sf3b3 Splicing factor 3B subunit 3, Danio rerio [Q1LVE8]

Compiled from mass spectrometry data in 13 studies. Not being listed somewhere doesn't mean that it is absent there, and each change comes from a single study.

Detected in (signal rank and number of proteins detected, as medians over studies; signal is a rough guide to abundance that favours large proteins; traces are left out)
retina  #200 of 1300 (1 study)
larval trunk  #500 of 5700 (1 study)
larva  #440 of 3500 (2 studies, 270 to 620)
PAC2 cells  #690 of 6400 (1 study)
embryo  #880 of 5700 (2 studies, 580 to 1200)
gut  #280 of 480 (1 study)
brain  #390 of 800 (1 study)
endothelial cells  #760 of 2000 (1 study)
sperm  #1600 of 4700 (1 study)
liver  #2000 of 5200 (1 study)
eye  #1900 of 2700 (1 study)